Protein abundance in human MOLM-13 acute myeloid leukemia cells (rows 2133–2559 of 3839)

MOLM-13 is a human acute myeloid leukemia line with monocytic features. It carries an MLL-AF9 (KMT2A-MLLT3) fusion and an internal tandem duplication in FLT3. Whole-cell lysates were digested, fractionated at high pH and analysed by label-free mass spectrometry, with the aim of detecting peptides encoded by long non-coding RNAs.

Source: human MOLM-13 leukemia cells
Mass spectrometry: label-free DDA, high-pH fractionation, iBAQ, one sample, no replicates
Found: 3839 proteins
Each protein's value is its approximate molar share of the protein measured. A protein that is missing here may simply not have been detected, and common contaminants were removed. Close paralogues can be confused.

EHHADH: 16 ppm; AP2A2: 16 ppm; MAST2: 16 ppm; SREK1: 16 ppm; GLE1: 16 ppm; NFS1: 16 ppm; HAGH: 16 ppm; EPB41L3: 16 ppm; RAB22A: 16 ppm; GNA15: 16 ppm; FTSJ1: 16 ppm; PPP5C: 16 ppm; SPATS2L: 16 ppm; POLA2: 16 ppm; CDC40: 16 ppm; DUS2: 16 ppm; ELP1: 16 ppm; MRPL1: 16 ppm; FBXW11: 16 ppm.
ORC2: 16 ppm; POLR3D: 16 ppm; SART3: 16 ppm; CTSA: 16 ppm; GATD1: 16 ppm; SNRNP70: 15 ppm; CWC27: 15 ppm; USP47: 15 ppm; OSBPL3: 15 ppm; VAV1: 15 ppm; RBM26: 15 ppm; MTR: 15 ppm; CTR9: 15 ppm; MORF4L1: 15 ppm; FMNL1: 15 ppm; DMAC2L: 15 ppm; CTNND1: 15 ppm; RAB3GAP2: 15 ppm; TRMT2A: 15 ppm.
PPP3R1: 15 ppm; CWF19L1: 15 ppm; CDK11B/CDK11A: 15 ppm; NEU1: 15 ppm; DHRS11: 15 ppm; SUPT6H: 15 ppm; TFIP11: 15 ppm; SLC16A3: 15 ppm; PHYH: 15 ppm; MECP2: 15 ppm; UCHL3: 15 ppm; TAP1: 15 ppm; MMAB: 15 ppm; PLEC: 15 ppm; FTSJ3: 15 ppm; ALDH3A2: 15 ppm; KTN1: 15 ppm; WDCP: 15 ppm; ZFR: 15 ppm.
SPAST: 15 ppm; BCR: 15 ppm; ALDH4A1: 15 ppm; EML3: 15 ppm; QRSL1: 15 ppm; TPX2: 15 ppm; MITD1: 15 ppm; FN3KRP: 15 ppm; RRP36: 15 ppm; TMEM9B: 15 ppm; NUP88: 15 ppm; UBE3D: 15 ppm; AQR: 15 ppm; NUB1: 15 ppm; SEPTIN8: 15 ppm; IVNS1ABP: 15 ppm; RMC1: 15 ppm; RAB32: 15 ppm; IMPACT: 15 ppm.
PDPK2P/PDPK1: 15 ppm; CIB1: 15 ppm; SYAP1: 15 ppm; ARIH1: 15 ppm; BRD4: 15 ppm; ASCC3: 14 ppm; TRMT6: 14 ppm; EML4: 14 ppm; ODR4: 14 ppm; UBE2Q1: 14 ppm; PMPCA: 14 ppm; CENPV: 14 ppm; CBFA2T3: 14 ppm; CUL3: 14 ppm; SWAP70: 14 ppm; ASPSCR1: 14 ppm; POP1: 14 ppm; SORBS3: 14 ppm; PRPF18: 14 ppm.
RBPJ: 14 ppm; INTS13: 14 ppm; EML2: 14 ppm; MAP2K7: 14 ppm; DDX31: 14 ppm; SGTA: 14 ppm; USP7: 14 ppm; SLC25A11: 14 ppm; REXO4: 14 ppm; RTRAF: 14 ppm; TFB2M: 14 ppm; PLAUR: 14 ppm; TNPO3: 14 ppm; NECAP1: 14 ppm; BRAT1: 14 ppm; NDC80: 14 ppm; TBC1D24: 14 ppm; MAEA: 14 ppm; DNAJC13: 14 ppm.
STXBP3: 14 ppm; DCAF13: 14 ppm; WDR43: 14 ppm; KAT5: 14 ppm; CAVIN1: 14 ppm; IPO4: 14 ppm; DDX52: 14 ppm; LIMA1: 14 ppm; SBNO1: 13 ppm; LPCAT2: 13 ppm; TAP2: 13 ppm; RBM12B: 13 ppm; PDLIM7: 13 ppm; ST3GAL4: 13 ppm; BMP2K: 13 ppm; CARS1: 13 ppm; FXR2: 13 ppm; SFXN3: 13 ppm; NEK9: 13 ppm.
ATF2: 13 ppm; ZNRD2: 13 ppm; IFITM1: 13 ppm; WAC: 13 ppm; MT1X/MT2A/MT1G/…: 13 ppm; OXSM: 13 ppm; USO1: 13 ppm; AP1M1: 13 ppm; POGZ: 13 ppm; SMYD2: 13 ppm; DDX41: 13 ppm; MTIF2: 13 ppm; PPM1F: 13 ppm; ZNF664: 13 ppm; MNDA: 13 ppm; ADGRE5: 13 ppm; POLR1A: 13 ppm; FDXR: 13 ppm; TP53BP1: 13 ppm.
PLCB2: 13 ppm; FBXO3: 13 ppm; GGA3: 13 ppm; REPS1: 13 ppm; NOL6: 13 ppm; RPP40: 13 ppm; HARS1: 12 ppm; NT5C3A: 12 ppm; AAK1: 12 ppm; THOC2: 12 ppm; TTC27: 12 ppm; MRPS24: 12 ppm; EIF4E2: 12 ppm; TRUB1: 12 ppm; ITCH: 12 ppm; UPF2: 12 ppm; MLKL: 12 ppm; RRP8: 12 ppm; CCDC51: 12 ppm.
USF2/USF1: 12 ppm; ARFIP1: 12 ppm; LZIC: 12 ppm; RAB3GAP1: 12 ppm; PHKG2: 12 ppm; FBXO22: 12 ppm; RPS15: 12 ppm; HELLS: 12 ppm; IGF2BP3: 12 ppm; WDR45B: 12 ppm; TOR1B: 12 ppm; COG2: 12 ppm; TIPRL: 12 ppm; ABHD11: 12 ppm; BOD1L1: 12 ppm; PPP1R8: 12 ppm; NBN: 12 ppm; AGPS: 12 ppm; NBAS: 12 ppm.
SIRT6: 12 ppm; ACTR8: 12 ppm; SLC30A1: 12 ppm; MRPL3: 12 ppm; GTPBP6: 12 ppm; UBE2J1: 12 ppm; ZNF24: 12 ppm; PAXBP1: 12 ppm; DKFZp686O15119: 12 ppm; PPFIA1: 12 ppm; STXBP2: 12 ppm; USP3: 12 ppm; NAA30: 12 ppm; PPP1R9B: 12 ppm; INPP5B: 12 ppm; BMS1: 12 ppm; SDCBP: 12 ppm; CBL: 12 ppm; KLF13: 12 ppm.
MDN1: 12 ppm; ANKRD28: 12 ppm; WDR26: 12 ppm; SHKBP1: 12 ppm; KTI12: 12 ppm; MAD1L1: 12 ppm; PPP1R10: 12 ppm; PRDM10: 11 ppm; CMTR1: 11 ppm; GBF1: 11 ppm; RAMACL/RAMAC: 11 ppm; CC2D1A: 11 ppm; EXOSC3: 11 ppm; SGO1: 11 ppm; LEMD2: 11 ppm; PRPF40A: 11 ppm; FAM91A1: 11 ppm; ACBD3: 11 ppm; CCNB1: 11 ppm.
ZNHIT6: 11 ppm; NOB1: 11 ppm; DCP1A: 11 ppm; TRIM32: 11 ppm; NCDN: 11 ppm; MAPK10: 11 ppm; MED15: 11 ppm; KLHDC4: 11 ppm; POLRMT: 11 ppm; SEC23IP: 11 ppm; VPS16: 11 ppm; LNPEP: 11 ppm; RP2: 11 ppm; BAZ1B: 11 ppm; NDE1: 11 ppm; EAPP: 11 ppm; USP25: 11 ppm; XPO4: 11 ppm; EIF2AK1: 11 ppm.
STAMBP: 11 ppm; DDX10: 11 ppm; ATP6V1C1: 11 ppm; ZNF512: 11 ppm; LSG1: 11 ppm; MALT1: 11 ppm; ZNF384: 11 ppm; MND1: 11 ppm; EXOC5: 11 ppm; RPS6KA3: 11 ppm; BCS1L: 11 ppm; STK3: 11 ppm; INTS3: 11 ppm; METAP1: 11 ppm; ACO1: 11 ppm; FAM136A: 11 ppm; CTNNBL1: 11 ppm; ODF2: 11 ppm; GTF2H2/GTF2H2C: 11 ppm.
RNASEH2C: 11 ppm; GAK: 11 ppm; UBAP2: 11 ppm; IPO8: 10 ppm; ANKRD17: 10 ppm; SLC12A7: 10 ppm; B7Z532 (60 kDa heat shock protein, mitochondrial): 10 ppm; UBE2C: 10 ppm; TCERG1: 10 ppm; CDC23: 10 ppm; RPL26: 10 ppm; PRRC2A: 10 ppm; WIZ: 10 ppm; HCCS: 10 ppm; PHF6: 10 ppm; SUPV3L1: 10 ppm; SAAL1: 10 ppm; ERO1A: 10 ppm; PIP4K2C: 10 ppm.
COMMD3: 10 ppm; R3HDM1: 10 ppm; COMTD1: 10 ppm; COA7: 10 ppm; ARFGEF1: 10 ppm; TRNT1: 10 ppm; UBE4B: 10 ppm; MCRIP1: 10 ppm; IRGQ: 10 ppm; ANKFY1: 10 ppm; SINHCAF: 10 ppm; ATG9A: 10 ppm; NDUFB9: 10 ppm; TARS2: 10 ppm; TBC1D4: 10 ppm; PMS2P11: 10 ppm; NAXD: 10 ppm; SMARCC1: 10 ppm; HACD2: 10 ppm.
ZMYM2: 10 ppm; NEDD4: 9.9 ppm; DFFB: 9.9 ppm; AP2S1: 9.9 ppm; VPS4B: 9.8 ppm; USP11: 9.8 ppm; EXOC7: 9.8 ppm; CDK4: 9.8 ppm; MIPEP: 9.7 ppm; COQ5: 9.7 ppm; CCDC137: 9.7 ppm; SNX27: 9.7 ppm; STRN4: 9.7 ppm; DECR2: 9.7 ppm; SEC16A: 9.7 ppm; KATNB1: 9.6 ppm; GNB1L: 9.6 ppm; SLC25A36/SLC25A33: 9.6 ppm; RNMT: 9.6 ppm.
SRXN1: 9.6 ppm; POLR1B: 9.5 ppm; APOBEC3C/APOBEC3F/APOBEC3D: 9.5 ppm; WASHC2C: 9.4 ppm; LRWD1: 9.4 ppm; EIF2D: 9.4 ppm; NSD3: 9.3 ppm; BAIAP2: 9.3 ppm; CHD1L: 9.3 ppm; SPG21: 9.3 ppm; IFT20: 9.3 ppm; SLTM: 9.2 ppm; RAB44: 9.2 ppm; MUS81: 9.2 ppm; CINP: 9.2 ppm; GALNT1: 9.2 ppm; VPS72: 9.2 ppm; TOR1A: 9.2 ppm; DGCR6L: 9.1 ppm.
NOL11: 9.1 ppm; MLH1: 9.1 ppm; MMS19: 9.1 ppm; ORC1: 9.1 ppm; GOLGA3: 9.1 ppm; MAN2B1: 9.1 ppm; PRUNE1: 9.1 ppm; PUS7L: 9 ppm; TRMT1L: 9 ppm; STK38: 9 ppm; FKBP7: 9 ppm; ICAM3: 9 ppm; EDC4: 9 ppm; ELL: 9 ppm; BTAF1: 9 ppm; PXK: 9 ppm; RNF213: 9 ppm; ANKMY2: 9 ppm; SEC24B: 9 ppm.
NKRF: 8.9 ppm; UTP20: 8.9 ppm; RAF1: 8.9 ppm; VPS33A: 8.9 ppm; NFAT5: 8.9 ppm; L3HYPDH: 8.9 ppm; ITPR1: 8.9 ppm; AK6: 8.9 ppm; STBD1: 8.9 ppm; NUP188: 8.9 ppm; HDAC7: 8.9 ppm; UFSP2: 8.9 ppm; RDH14: 8.9 ppm; ABCB7: 8.8 ppm; PCYOX1L: 8.8 ppm; XPOT: 8.8 ppm; PTGES2: 8.8 ppm; HMG20B: 8.8 ppm; MECR: 8.8 ppm.
MAN2A2: 8.7 ppm; PDXK: 8.7 ppm; NCKAP1L: 8.7 ppm; MARCHF5: 8.7 ppm; HSH2D: 8.7 ppm; EIF3E: 8.6 ppm; PFKFB2: 8.6 ppm; LMO2: 8.6 ppm; PKMYT1: 8.5 ppm; CYFIP1: 8.5 ppm; CMBL: 8.5 ppm; POLG: 8.5 ppm; SCAF1: 8.5 ppm; NGLY1: 8.5 ppm; SDHB: 8.4 ppm; DDX54: 8.4 ppm; AKAP1: 8.4 ppm; CHD8: 8.4 ppm; POLE: 8.4 ppm.
L2HGDH: 8.4 ppm; SMC5: 8.4 ppm; GPATCH4: 8.4 ppm; GEMIN4: 8.4 ppm; TTC19: 8.3 ppm; TNPO2: 8.3 ppm; STK10: 8.3 ppm; SLC38A10: 8.3 ppm; PRP4K: 8.3 ppm; ARFGEF2: 8.2 ppm; ATP6V0A1: 8.2 ppm; VPS33B: 8.2 ppm; TRIM27: 8.2 ppm; GUF1: 8.1 ppm; OS9: 8.1 ppm; AURKB: 8.1 ppm; FADS1: 8.1 ppm; CTU2: 8.1 ppm; GLYR1: 8.1 ppm.
NFRKB: 8.1 ppm; TNIK: 8 ppm; ROCK1: 8 ppm; NPLOC4: 8 ppm; SH3KBP1: 8 ppm; RAB24: 8 ppm; CHUK: 8 ppm; ANKRD16: 8 ppm; INTS4: 8 ppm.